# JEQ12_000182, Adenylyl cyclase-associated protein in Ovis aries [A0A836APE0]

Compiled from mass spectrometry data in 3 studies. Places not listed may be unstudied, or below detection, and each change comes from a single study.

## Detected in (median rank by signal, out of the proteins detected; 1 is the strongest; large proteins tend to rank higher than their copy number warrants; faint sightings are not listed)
- lymphatic muscle cells | #72 of 770 (1 study)
- liver | #380 of 4800 (1 study)

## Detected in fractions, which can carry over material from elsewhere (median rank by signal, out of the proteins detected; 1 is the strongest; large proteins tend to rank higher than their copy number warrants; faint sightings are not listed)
- amniotic epithelial cells, culture medium | #290 of 2400 (1 study)
- amniotic epithelial cells, microvesicle-depleted culture medium | #340 of 2100 (1 study)